CDS2, Phosphatidate cytidylyltransferase, Cavia porcellus

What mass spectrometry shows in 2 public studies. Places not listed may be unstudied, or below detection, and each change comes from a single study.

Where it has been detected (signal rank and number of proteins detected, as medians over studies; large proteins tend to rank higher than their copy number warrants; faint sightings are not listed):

* choroid [rank 1600 of 6700 (1 study)]
* cochlea [rank 770 of 1300 (1 study)]
* retina [rank 1800 of 6600 (1 study)]
* sclera [rank 2100 of 6100 (1 study)]